**marker for oxidative stress response protein (At2g21640), Arabidopsis thaliana**

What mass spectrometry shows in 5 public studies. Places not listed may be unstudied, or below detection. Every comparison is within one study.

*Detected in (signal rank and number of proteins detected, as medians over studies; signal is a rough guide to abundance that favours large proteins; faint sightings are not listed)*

* cell suspension culture; no. 920 of 4800 (1 study)
* cultured cells; no. 1200 of 3100 (2 studies, 930 to 1400)

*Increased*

* phosphate vs phosphite [Arabidopsis thaliana suspension cell cultures]: 2.4x (n=4)
* ciaf1-1 mutant vs wild type Col-0 [leaves of mature rosette of Arabidopsis thaliana]: 1.4x (n=2)
* nitrogen starvation vs control with nitrogen [Arabidopsis thaliana Col-0 plants]: 3.5x (n=4)

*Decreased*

* phosphite vs phosphate-starved [Arabidopsis thaliana suspension cell cultures]: 3.5x (n=4)
* light-grown vs dark-grown [Arabidopsis thaliana cell suspension cultures]: 2.2x (n=4)